== Oxylipins in brown adipose tissue of sedentary adult male F344 rats ==

These measurements come from the interscapular brown fat of adult male Fischer 344 rats, which entered the study at six months of age and were kept sedentary for eight weeks as controls in an endurance exercise training study. Five days a week the controls spent a short session on a stationary treadmill to match the handling of the trained animals. Fatty acid-derived oxylipins were purified by solid-phase extraction and quantified with a targeted LC-MS/MS method.

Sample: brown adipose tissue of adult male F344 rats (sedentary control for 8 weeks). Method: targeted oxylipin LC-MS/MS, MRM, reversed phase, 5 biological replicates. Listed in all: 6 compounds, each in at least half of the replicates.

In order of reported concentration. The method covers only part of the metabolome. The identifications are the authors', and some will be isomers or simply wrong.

13-HODE; 9-HODE; 13-HpODE; 11,12-EpETrE; 9-HETE; 9,10-DiHOME.